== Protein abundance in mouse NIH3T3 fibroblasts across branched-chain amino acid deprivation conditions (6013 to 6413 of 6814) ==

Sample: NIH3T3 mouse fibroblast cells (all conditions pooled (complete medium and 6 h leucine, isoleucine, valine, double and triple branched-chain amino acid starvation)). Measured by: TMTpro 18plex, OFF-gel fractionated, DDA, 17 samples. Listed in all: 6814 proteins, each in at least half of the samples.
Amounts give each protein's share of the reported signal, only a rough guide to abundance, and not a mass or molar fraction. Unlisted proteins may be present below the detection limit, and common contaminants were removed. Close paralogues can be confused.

gene	protein	abundance (ppm)
Tet1	Methylcytosine dioxygenase TET1	3
Trim29	Tripartite motif-containing protein 29	3
Brf1	Transcription factor IIIB 90 kDa subunit	3
Hus1	Checkpoint protein HUS1	3
Bag4	BAG family molecular chaperone regulator 4	3
Slc25a15	Mitochondrial ornithine transporter 1	3
Chpf2	Hexosyltransferase	3
Aldoart1	Fructose-bisphosphate aldolase	3
Ube2cbp	E3 ubiquitin-protein ligase E3D	2.9
Zfand2b	AN1-type zinc finger protein 2B	2.9
Iah1	Isoamyl acetate-hydrolyzing esterase 1 homolog	2.9
Pfkfb1	6-phosphofructo-2-kinase/fructose-2,6-bisphosphatase 1	2.9
Kif13a	Kinesin-like protein KIF13A	2.9
Rp2	Protein XRP2	2.9
Znf703	Zinc finger protein 703	2.9
Tiam1	Rho guanine nucleotide exchange factor TIAM1	2.9
Parp2	Poly [ADP-ribose] polymerase 2	2.9
Rnft1	E3 ubiquitin-protein ligase RNFT1	2.9
Alkbh1	Nucleic acid dioxygenase ALKBH1	2.9
Abhd1	Protein ABHD1	2.9
Noct	Nocturnin	2.9
Mocos	Molybdenum cofactor sulfurase	2.9
Ifi203	Interferon-activable protein 203	2.9
Alg3	Dol-P-Man:Man(5)GlcNAc(2)-PP-Dol alpha-1,3-mannosyltransferase	2.9
Mbip	MAP3K12-binding inhibitory protein 1	2.9
Itgb8	Integrin beta-8	2.9
Syde1	Rho GTPase-activating protein SYDE1	2.9
Trim2	Tripartite motif-containing protein 2	2.9
Stard9	StAR-related lipid transfer protein 9	2.9
Epg5	Ectopic P granules protein 5 homolog	2.9
Col16a1	Collagen alpha-1(XVI) chain	2.8
Flywch1	FLYWCH-type zinc finger-containing protein 1	2.8
Lpar1	Lysophosphatidic acid receptor 1	2.8
Bfar	Bifunctional apoptosis regulator	2.8
Slc41a3	Solute carrier family 41 member	2.8
Mpv17	Protein Mpv17	2.8
Mtmr4	Phosphatidylinositol-3,5-bisphosphate 3-phosphatase MTMR4	2.8
Gnpda2	Glucosamine-6-phosphate deaminase 2	2.8
Gigyf1	GRB10-interacting GYF protein 1	2.8
Afap1	Actin filament-associated protein 1	2.8
Plekhm1	Pleckstrin homology domain-containing family M member 1	2.8
Gstt3	Glutathione S-transferase theta-3	2.8
Rc3h2	Roquin-2	2.8
Malt1	Mucosa-associated lymphoid tissue lymphoma translocation protein 1 homolog	2.8
Stat2	Signal transducer and activator of transcription	2.8
Ccnl2	Cyclin-L2	2.8
Dop1b	Protein DOP1B	2.8
Rasgrf2	Ras-specific guanine nucleotide-releasing factor 2	2.8
Evi5l	Ecotropic viral integration site 5-like	2.8
Acox3	Acyl-coenzyme A oxidase	2.8
Spry4	Protein sprouty homolog 4	2.8
Ubn2	Ubinuclein-2	2.8
Kmt2a	Histone-lysine N-methyltransferase 2A	2.8
Tbpl1	TATA box-binding protein-like 1	2.8
Hsf2	Heat shock factor protein 2	2.8
Cep104	Centrosomal protein of 104 kDa	2.8
Mto1	5-taurinomethyluridine-[tRNA] synthase subunit MTO1, mitochondrial	2.8
Alkbh8	tRNA (carboxymethyluridine(34)-5-O)-methyltransferase ALKBH8	2.8
Kctd13	BTB/POZ domain-containing adapter for CUL3-mediated RhoA degradation protein 1	2.7
Bcr	Breakpoint cluster region protein	2.7
Smarca2	SWI/SNF-related matrix-associated actin-dependent regulator of chromatin subfamily A member 2	2.7
Gm20503	Guanine nucleotide-binding protein subunit gamma	2.7
Brd9	Bromodomain-containing protein 9	2.7
Osbpl10	Oxysterol-binding protein-related protein 10	2.7
AU040320	Expressed sequence AU040320	2.7
Tbc1d7	TBC1 domain family member 7	2.7
Topors	E3 ubiquitin-protein ligase Topors	2.7
Atpsckmt	ATP synthase subunit C lysine N-methyltransferase	2.7
Ctdnep1	CTD nuclear envelope phosphatase 1	2.7
Wwp1	NEDD4-like E3 ubiquitin-protein ligase WWP1	2.7
Taf7	Transcription initiation factor TFIID subunit 7	2.7
Dus2	tRNA-dihydrouridine(20) synthase [NAD(P)+]-like	2.7
Slit2	Slit homolog 2 protein	2.7
Vps33b	Vacuolar protein sorting-associated protein 33B	2.7
Mrpl20	39S ribosomal protein L20, mitochondrial	2.7
Rhbdd1	Rhomboid-related protein 4	2.7
Mcm10	Protein MCM10 homolog	2.7
Tut7	Terminal uridylyltransferase 7	2.7
Mysm1	Deubiquitinase MYSM1	2.7
Shprh	E3 ubiquitin-protein ligase SHPRH	2.7
Endog	Endonuclease G, mitochondrial	2.7
Med13	Mediator of RNA polymerase II transcription subunit 13	2.7
Gnptg	N-acetylglucosamine-1-phosphotransferase subunit gamma	2.7
Mttp	Microsomal triglyceride transfer protein large subunit	2.7
Nrp1	Neuropilin-1	2.7
Fbxo5	F-box only protein 5	2.6
Mgmt	Methylated-DNA--protein-cysteine methyltransferase	2.6
Wdfy4	WD repeat- and FYVE domain-containing protein 4	2.6
Pdcd7	Programmed cell death protein 7	2.6
Zcchc7	Zinc finger CCHC domain-containing protein 7	2.6
Pacs2	Phosphofurin acidic cluster sorting protein 2	2.6
Pomk	Protein O-mannose kinase	2.6
Cdk13	Cyclin-dependent kinase 13	2.6
Slc30a4	Probable proton-coupled zinc antiporter SLC30A4	2.6
Rdh14	Retinol dehydrogenase 14	2.6
Rnf4	E3 ubiquitin-protein ligase RNF4	2.6
Klhl26	Kelch-like protein 26	2.6
Lrrc1	Leucine-rich repeat-containing protein 1	2.6
Znf385a	Zinc finger protein 385A	2.6
Rpp14	Ribonuclease P protein subunit p14	2.6
Wsb1	WD repeat and SOCS box-containing protein 1	2.6
Rbck1	RanBP-type and C3HC4-type zinc finger-containing protein 1	2.6
Tp53	Cellular tumor antigen p53	2.6
Atg9a	Autophagy-related protein 9	2.6
Trps1	Zinc finger transcription factor Trps1	2.6
Micall1	MICAL-like protein 1	2.6
Arvcf	Splicing regulator ARVCF	2.6
Nexn	Nexilin	2.5
Azi2	5-azacytidine-induced protein 2	2.5
Zbtb10	Zinc finger and BTB domain-containing 10	2.5
Cep135	Centrosomal protein of 135 kDa	2.5
Fpgt	Fucose-1-phosphate guanylyltransferase	2.5
Trim35	E3 ubiquitin-protein ligase TRIM35	2.5
Snx25	Sorting nexin-25	2.5
Heph	Hephaestin	2.5
Galns	N-acetylgalactosamine-6-sulfatase	2.5
Casp9	Caspase-9	2.5
Tacr2	Substance-K receptor	2.5
Edem1	ER degradation-enhancing alpha-mannosidase-like protein 1	2.5
Gstp1	Glutathione S-transferase P 1	2.5
Samd1	Sterile alpha motif domain-containing protein 1	2.5
Pld1	Phospholipase	2.5
Tle4	Transducin-like enhancer protein 4	2.5
Dennd11	DENN domain-containing protein 11	2.5
Sgf29	SAGA-associated factor 29	2.5
Bcorl1	BCL-6 corepressor-like protein 1	2.5
Aff1	AF4/FMR2 family member 1	2.5
Dock10	Dedicator of cytokinesis protein 10	2.5
Yju2b	Probable splicing factor YJU2B	2.4
Brca2	Breast cancer type 2 susceptibility protein homolog	2.4
Dgkd	Diacylglycerol kinase delta	2.4
Gdpgp1	GDP-D-glucose phosphorylase 1	2.4
Ttc8	Tetratricopeptide repeat protein 8	2.4
Spacdr	Sperm acrosome developmental regulator	2.4
Rxra	Retinoic acid receptor RXR	2.4
Lipt1	Lipoyl amidotransferase LIPT1, mitochondrial	2.4
Mpdu1	Mannose-P-dolichol utilization defect 1 protein	2.4
Gtf2h3	General transcription factor IIH subunit 3	2.4
Coa5	Cytochrome c oxidase assembly factor 5	2.4
Tnk2	non-specific protein-tyrosine kinase	2.4
Wdr59	GATOR2 complex protein WDR59	2.4
Rgs16	Regulator of G-protein signaling 16	2.4
Satb2	DNA-binding protein SATB	2.4
Ext1	Exostosin-1	2.4
Slc4a8	Electroneutral sodium bicarbonate exchanger 1	2.4
Fig4	Polyphosphoinositide phosphatase	2.4
Sh3bp5l	SH3 domain-binding protein 5-like	2.4
Cep76	Centrosomal protein of 76 kDa	2.4
Cbx2	Chromobox protein homolog 2	2.4
Magi2	Membrane-associated guanylate kinase, WW and PDZ domain-containing protein 2	2.4
Ubl3	Ubiquitin-like protein 3	2.4
Crbn	Protein cereblon	2.4
Tapbpl	Tapasin-related protein	2.4
Prkx	cAMP-dependent protein kinase catalytic subunit PRKX	2.4
Lhfpl6	LHFPL tetraspan subfamily member 6 protein	2.4
Fem1aa	Protein fem-1 homolog A-A	2.3
Cyth1	Cytohesin-1	2.3
Fbxl18	F-box and leucine-rich repeat protein 18	2.3
Pros1	Vitamin K-dependent protein S	2.3
Rab43	Ras-related protein Rab-43	2.3
Tmem186	Transmembrane protein 186	2.3
Casp2	Caspase-2	2.3
Mdga1	MAM domain-containing glycosylphosphatidylinositol anchor protein 1	2.3
Tmem230	Transmembrane protein 230	2.3
Serhl	Serine hydrolase-like protein	2.3
Papolg	Poly(A) polymerase	2.3
Nbeal1	Neurobeachin-like 1	2.3
Twnk	Twinkle mtDNA helicase	2.3
Itfg2	KICSTOR complex protein ITFG2	2.3
Chsy1	Chondroitin sulfate synthase 1	2.3
Secisbp2l	SECIS binding protein 2-like	2.3
Dtd2	D-aminoacyl-tRNA deacylase 2	2.3
Oscp1	Protein OSCP1	2.3
Zfp52	Zinc finger protein 52	2.3
Gm14305	Novel KRAB box and zinc finger, C2H2 type domain containing protein	2.3
Hscb	Iron-sulfur cluster co-chaperone protein HscB	2.3
Alg10b	Dol-P-Glc:Glc(2)Man(9)GlcNAc(2)-PP-Dol alpha-1,2-glucosyltransferase	2.3
Klf13	Krueppel-like factor 13	2.3
Spryd3	SPRY domain-containing 3	2.3
Tspyl2	Testis-specific Y-encoded-like protein 2	2.3
Mapkap1	Target of rapamycin complex 2 subunit MAPKAP1	2.3
Vars2	Valine--tRNA ligase, mitochondrial	2.2
Pms2	Mismatch repair endonuclease PMS2	2.2
Gtpbp3	tRNA modification GTPase GTPBP3, mitochondrial	2.2
Rufy3	Protein RUFY3	2.2
Stat5a	Signal transducer and activator of transcription	2.2
Pop5	Ribonuclease P/MRP protein subunit POP5	2.2
Hoxa5	Homeobox protein Hox-A5	2.2
Qsox1	Sulfhydryl oxidase 1	2.2
Usp40	Ubiquitin carboxyl-terminal hydrolase 40	2.2
Snx24	Sorting nexin-24	2.2
Fzr1	Fizzy-related protein homolog	2.2
Kctd20	BTB/POZ domain-containing protein KCTD20	2.2
Slc6a9	Sodium- and chloride-dependent glycine transporter 1	2.2
Slc25a16	Solute carrier family 25 member 16	2.2
Myom2	Myomesin 2	2.2
Spata2	Spermatogenesis-associated protein 2	2.2
Magi3	Membrane-associated guanylate kinase, WW and PDZ domain-containing protein 3	2.2
Tamalin	General receptor for phosphoinositides 1-associated scaffold protein	2.2
Dcaf15	DDB1- and CUL4-associated factor 15	2.2
Cpeb4	Cytoplasmic polyadenylation element-binding protein 4	2.2
Csad	Cysteine sulfinic acid decarboxylase	2.2
Adcy10	Adenylate cyclase type 10	2.2
Slc9a1	Sodium/hydrogen exchanger 1	2.2
Dusp11	RNA/RNP complex-1-interacting phosphatase	2.2
Ralgapa2	Ral GTPase-activating protein subunit alpha-2	2.2
Armc7	Armadillo repeat-containing protein 7	2.1
Dgkh	Diacylglycerol kinase eta	2.1
Dgcr6	Protein DGCR6	2.1
Nadk	NAD kinase	2.1
Abcd1	ATP-binding cassette sub-family D member 1	2.1
Trp53rkb	non-specific serine/threonine protein kinase	2.1
Capn5	Calpain-5	2.1
Terf2ip	Telomeric repeat-binding factor 2-interacting protein 1	2.1
Topaz1	Protein TOPAZ1	2.1
Mtnap1	Mitochondrial nucleoid-associated protein 1	2.1
Arhgef25	Rho guanine nucleotide exchange factor 25	2.1
Rnf168	E3 ubiquitin-protein ligase RNF168	2.1
Paip2b	Polyadenylate-binding protein-interacting protein 2B	2.1
Tbck	TBC domain-containing protein kinase-like protein	2.1
Man2b1	Lysosomal alpha-mannosidase	2.1
Dhrs11	Dehydrogenase/reductase SDR family member 11	2.1
C1d	Nuclear nucleic acid-binding protein C1D	2.1
Skt	Sickle tail protein	2.1
Bap1	Ubiquitin carboxyl-terminal hydrolase BAP1	2.1
Lysmd3	LysM and putative peptidoglycan-binding domain-containing protein 3	2.1
Chml	Rab proteins geranylgeranyltransferase component A 2	2.1
Scrn2	Secernin-2	2.1
Hectd4	HECT domain E3 ubiquitin protein ligase 4	2.1
Plk2	Serine/threonine-protein kinase PLK2	2.1
Bud13	BUD13 homolog	2.1
Exog	Nuclease EXOG, mitochondrial	2.1
Pigb	GPI alpha-1,2-mannosyltransferase 3	2.1
Bend3	BEN domain-containing protein 3	2.1
Pla2g6	85/88 kDa calcium-independent phospholipase A2	2.1
Vhl	von Hippel-Lindau disease tumor suppressor	2.1
Zfp462	Zinc finger protein 462	2.1
Rad51b	DNA repair protein RAD51 homolog 2	2.1
Zfyve26	Zinc finger FYVE domain-containing protein 26	2
Alg8	Dolichyl pyrophosphate Glc1Man9GlcNAc2 alpha-1,3-glucosyltransferase	2
Tpst1	Protein-tyrosine sulfotransferase 1	2
Ncoa6	Nuclear receptor coactivator 6	2
Hps1	BLOC-3 complex member HPS1	2
Nfkbil1	NF-kappa-B inhibitor-like protein 1	2
Txnip	Thioredoxin-interacting protein	2
Dop1a	Protein DOP1A	2
Lrrc42	Leucine-rich repeat-containing protein 42	2
Rbm4b	RNA-binding protein 4B	2
Lpin1	Phosphatidate phosphatase LPIN1	2
Stx16	Syntaxin-16	2
Unc5b	Netrin receptor UNC5B	2
Plekhg5	Pleckstrin homology domain-containing family G member 5	2
Trmt44	Probable tRNA (uracil-O(2)-)-methyltransferase	2
Septin6	Septin-6	2
Vmn1r171	Vomeronasal type-1 receptor	2
Xpc	DNA repair protein-complementing XP-C cells homolog	2
Tlr4	Toll-like receptor 4	2
Cdt1	DNA replication factor Cdt1	2
2700097O09Rik	RIKEN cDNA 2700097O09 gene	2
Plekhn1	Probable pleckstrin homology domain-containing family N member 1	2
Plb1	Phospholipase B1, membrane-associated	2
Kctd17	Potassium channel tetramerisation domain-containing 17	2
Znhit1	Zinc finger HIT domain-containing protein 1	2
Dguok	Deoxyguanosine kinase, mitochondrial	2
Ccnt2	Cyclin-T2	2
Dalrd3	DALR anticodon-binding domain-containing protein 3	2
Gpr137b	Integral membrane protein GPR137B	2
Rad51c	DNA repair protein RAD51 homolog 3	2
Slc32a1	Vesicular inhibitory amino acid transporter	2
Ap4b1	AP complex subunit beta	2
Ubac1	Ubiquitin-associated domain-containing protein 1	1.9
Faap100	Fanconi anemia core complex-associated protein 100	1.9
Ttc14	Tetratricopeptide repeat protein 14	1.9
Gpr108	Protein GPR108	1.9
Vsig10	V-set and immunoglobulin domain-containing protein 10	1.9
Vgll4	Transcription cofactor vestigial-like protein 4	1.9
Zfp971	Zinc finger protein 971	1.9
Scyl3	Protein-associating with the carboxyl-terminal domain of ezrin	1.9
Usp30	Ubiquitin carboxyl-terminal hydrolase 30	1.9
Osgepl1	tRNA N6-adenosine threonylcarbamoyltransferase, mitochondrial	1.9
Tmem161a	Transmembrane protein 161A	1.9
Megf8	Multiple epidermal growth factor-like domains protein 8	1.9
Pnpla8	Calcium-independent phospholipase A2-gamma	1.9
Q3TTL0	Uncharacterized protein C3orf38 homolog	1.9
Zfp970	OTTMUSG00000016588 protein	1.9
Ubqln3	Ubiquilin-3	1.9
Gga2	ADP-ribosylation factor-binding protein GGA2	1.9
R3hdm2	R3H domain-containing protein 2	1.9
Gli3	Transcriptional activator GLI3	1.9
Pde7a	High affinity 3',5'-cyclic-AMP phosphodiesterase 7A	1.9
Fh1	Fumarate hydratase 1	1.9
Itgbl1	Integrin beta-like protein 1	1.9
Ttc3	E3 ubiquitin-protein ligase TTC3	1.9
Gulp1	PTB domain-containing engulfment adapter protein 1	1.9
Fastkd3	FAST kinase domain-containing protein 3, mitochondrial	1.9
Fgd3	FYVE, RhoGEF and PH domain-containing protein 3	1.9
Top1mt	DNA topoisomerase I, mitochondrial	1.8
Gid4	Glucose-induced degradation protein 4 homolog	1.8
Tubgcp6	Gamma-tubulin complex component 6	1.8
Zdhhc2	Palmitoyltransferase ZDHHC2	1.8
Ormdl3	ORM1-like protein 3	1.8
Secisbp2	Selenocysteine insertion sequence-binding protein 2	1.8
Bltp1	Bridge-like lipid transfer protein family member 1	1.8
Atn1	Atrophin-1	1.8
Tut4	Terminal uridylyltransferase 4	1.8
Meis1	Homeobox protein Meis1	1.8
Cfap298	Cilia- and flagella-associated protein 298	1.8
Ephb3	Ephrin type-B receptor 3	1.8
Tgfb3	Transforming growth factor beta-3 proprotein	1.8
Ano1	Anoctamin-1	1.8
Aloxe3	Hydroperoxide isomerase ALOXE3	1.8
Atg4a	Cysteine protease ATG4A	1.8
Slc9a8	Sodium/hydrogen exchanger 8	1.8
Chfr	E3 ubiquitin-protein ligase CHFR	1.8
Zzz3	ZZ-type zinc finger-containing protein 3	1.8
Serpinb1a	Leukocyte elastase inhibitor A	1.8
Tlk2	Serine/threonine-protein kinase tousled-like 2	1.8
Rapgef2	Rap guanine nucleotide exchange factor 2	1.8
Eurl	Protein EURL homolog	1.8
Gramd1b	Protein Aster-B	1.8
Macrod1	ADP-ribose glycohydrolase MACROD1	1.8
Tmem184b	Transmembrane protein 184B	1.8
Ppox	Protoporphyrinogen oxidase	1.8
Tnc	Tenascin	1.7
Atad5	ATPase family AAA domain-containing protein 5	1.7
Coq8b	Atypical kinase COQ8B, mitochondrial	1.7
Zfp955b	Zinc finger protein 955B	1.7
Acss3	Acyl-CoA synthetase short-chain family member 3, mitochondrial	1.7
H2-T22	H2-T22 protein	1.7
Zbed3	Zinc finger BED domain-containing protein 3	1.7
Rhot2	Mitochondrial Rho GTPase 2	1.7
Vrk3	Serine/threonine-protein kinase VRK3	1.7
Camlg	Guided entry of tail-anchored proteins factor CAMLG	1.7
Ndufa12	NADH dehydrogenase [ubiquinone] 1 alpha subcomplex subunit 12	1.7
Pnma5	Paraneoplastic antigen-like protein 5	1.7
Dzip1l	Cilium assembly protein DZIP1L	1.7
Usp53	Ubiquitin carboxyl-terminal hydrolase 53	1.7
Tmppe	Transmembrane protein with metallophosphoesterase domain	1.7
Pabpc6	Polyadenylate-binding protein	1.7
Zbtb21	Zinc finger and BTB domain-containing 21	1.7
Gamt	Guanidinoacetate N-methyltransferase	1.7
Ogfrl1	Opioid growth factor receptor-like protein 1	1.7
Zeb2	Zinc finger E-box-binding homeobox 2	1.7
Gzf1	GDNF-inducible zinc finger protein 1	1.7
Map3k2	Mitogen-activated protein kinase kinase kinase 2	1.7
Bicc1	Protein bicaudal C homolog 1	1.7
L3mbtl3	Lethal(3)malignant brain tumor-like protein 3	1.7
2900026A02Rik	RIKEN cDNA 2900026A02 gene	1.7
Cnksr3	Connector enhancer of kinase suppressor of ras 3	1.7
Rpgrip1l	Protein fantom	1.7
Crlf2	Cytokine receptor-like factor 2	1.6
Fitm2	Acyl-coenzyme A diphosphatase FITM2	1.6
Chd2	Chromodomain-helicase-DNA-binding protein 2	1.6
Hemk2	Methyltransferase HEMK2	1.6
Frk	Tyrosine-protein kinase FRK	1.6
Klhl20	Kelch-like protein 20	1.6
Tyro3	Tyrosine-protein kinase receptor TYRO3	1.6
Sec61a2	Protein transport protein Sec61 subunit alpha isoform 2	1.6
Thbs2	Thrombospondin-2	1.6
Cfap47	Cilia and flagella-associated protein 47	1.6
Msh3	DNA mismatch repair protein	1.6
Samtor	S-adenosylmethionine sensor upstream of mTORC1	1.6
Ip6k1	Inositol hexakisphosphate kinase 1	1.6
Ttc28	Tetratricopeptide repeat protein 28	1.6
Vps72	Vacuolar protein sorting-associated protein 72 homolog	1.6
Fchsd1	F-BAR and double SH3 domains protein 1	1.6
Cchcr1	Coiled-coil alpha-helical rod protein 1	1.6
Pnpla6	Patatin-like phospholipase domain-containing protein 6	1.6
Selenoi	Ethanolaminephosphotransferase 1	1.6
Kit	Mast/stem cell growth factor receptor Kit	1.6
Zfp62	Zinc finger protein 62	1.6
Stk11ip	Serine/threonine-protein kinase 11-interacting protein	1.6
Fam185a	Protein FAM185A	1.6
Fbxo42	F-box only protein 42	1.6
Prdm2	PR domain-containing 2, with ZNF domain	1.6
Ankrd10	Ankyrin repeat domain-containing protein 10	1.6
Phf20	PHD finger protein 20	1.6
Katnbl1	KATNB1-like protein 1	1.6
Abcd4	Lysosomal cobalamin transporter ABCD4	1.6
Gab1	GRB2-associated-binding protein 1	1.6
Ndufb9	NADH dehydrogenase [ubiquinone] 1 beta subcomplex subunit 9	1.6
Bicra	BRD4-interacting chromatin-remodeling complex-associated protein	1.6
Anapc16	Anaphase-promoting complex subunit 16	1.5
Troap	Tastin	1.5
Rab11a	Ras-related protein Rab-11A	1.5
Mmp24	Matrix metalloproteinase-24	1.5
Mterf1b	Transcription termination factor 1b, mitochondrial	1.5
Bahd1	Bromo adjacent homology domain-containing 1 protein	1.5
Slc25a25	Mitochondrial adenyl nucleotide antiporter SLC25A25	1.5
Ap5z1	AP-5 complex subunit zeta-1	1.5
Cgnl1	Cingulin-like protein 1	1.5
Scml2	Scm polycomb group protein-like 2	1.5
Mtmr14	Phosphatidylinositol-3,5-bisphosphate 3-phosphatase MTMR14	1.5
Cab39l	Calcium-binding protein 39-like	1.5
Lacc1	Purine nucleoside phosphorylase LACC1	1.5
Taok2	Serine/threonine-protein kinase TAO2	1.5
Lrrc45	Leucine-rich repeat-containing protein 45	1.5
Polr2f	DNA-directed RNA polymerases I, II, and III subunit RPABC2	1.5
Atp8b2	Phospholipid-transporting ATPase	1.5
Katnal1	Katanin p60 ATPase-containing subunit A-like 1	1.5
Slc28a1	Sodium/nucleoside cotransporter 1	1.5